**Doxycycline effect on resting mouse cytotoxic T lymphocytes**

Cultured mouse CD8+ cytotoxic T lymphocytes kept in interleukin-2 without restimulation were exposed to doxycycline for 4.5 hours and compared with untreated cells. Doxycycline inhibits mitochondrial ribosomes and so blocks synthesis of the proteins encoded by mitochondrial DNA.

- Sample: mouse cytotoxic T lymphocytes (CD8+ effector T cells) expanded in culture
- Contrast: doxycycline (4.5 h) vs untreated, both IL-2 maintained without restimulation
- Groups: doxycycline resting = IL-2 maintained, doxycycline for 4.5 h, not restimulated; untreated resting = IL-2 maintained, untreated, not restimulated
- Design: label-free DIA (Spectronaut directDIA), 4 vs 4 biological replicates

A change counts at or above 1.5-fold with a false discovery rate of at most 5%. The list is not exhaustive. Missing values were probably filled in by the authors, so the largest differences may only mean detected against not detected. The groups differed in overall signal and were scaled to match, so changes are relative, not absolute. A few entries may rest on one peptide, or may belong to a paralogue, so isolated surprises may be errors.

Of 5403 proteins tested, 2 were higher and 4 lower in “doxycycline resting” than in “untreated resting”.

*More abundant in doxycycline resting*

| symbol | protein name | fold | same direction in |
| --- | --- | --- | --- |
| Dpy30 | Protein dpy-30 homolog | 1.8x | 4/4 |
| Pls3 | Plastin-3 | 1.5x | 4/4 |

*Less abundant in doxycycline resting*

| gene | protein name | fold | same direction in |
| --- | --- | --- | --- |
| Crtam | Cytotoxic and regulatory T-cell molecule | 24x | 4/4 |
| Hdac4 | Histone deacetylase 4 | 2.3x | 4/4 |
| Fxyd5 | FXYD domain-containing ion transport regulator 5 | 2x | 4/4 |
| Cst3 | Cystatin-C | 1.6x | 4/4 |

Very few proteins change over this short exposure. The strongest is a large fall in CRTAM, a surface receptor on activated cytotoxic T cells. Mitochondrial proteins as a whole do not shift within this time.